ADF-H domain-containing protein (VIT_06s0004g04280), Vitis vinifera

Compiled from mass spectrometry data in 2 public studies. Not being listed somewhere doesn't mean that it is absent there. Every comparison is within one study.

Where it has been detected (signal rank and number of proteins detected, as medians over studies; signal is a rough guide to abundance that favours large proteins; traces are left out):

leaf | no. 980 of 2900 (1 study)
berry mesocarp | no. 700 of 1400 (1 study)
leaf petiole (Vitis vinifera with Grapevine red blotch virus) | no. 1200 of 4000 (1 study)
leaf (Vitis vinifera with Grapevine red blotch virus) | no. 1100 of 3000 (1 study)
leaf petiole | no. 1300 of 3900 (1 study)
young leaf | no. 1600 of 2400 (1 study)

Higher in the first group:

berry mesocarp of Niagara Rosada grapevine; veraison vs pre-veraison: 1.8x (n=3)
berry mesocarp of Niagara Rosada grapevine; post-veraison vs pre-veraison: 2.3x (n=3)